# PBANKA_0415500 (coatomer subunit beta, putative) in Plasmodium berghei

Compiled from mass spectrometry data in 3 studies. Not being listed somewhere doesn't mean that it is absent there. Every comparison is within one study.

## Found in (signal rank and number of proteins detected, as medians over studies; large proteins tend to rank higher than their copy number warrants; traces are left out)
  zygotes: rank 600 of 1200 (1 study)
  schizonts: rank 740 of 1800 (1 study)

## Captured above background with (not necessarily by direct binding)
  mCherry-PP1c pull-down vs wild-type control pull-down [anti-RFP pull-downs from Plasmodium berghei ANKA gametocytes]: 2.4x (n=5)
  mCherry-PP1c pull-down vs wild-type control pull-down [anti-RFP pull-downs from Plasmodium berghei ANKA schizonts]: 2.1x (n=5)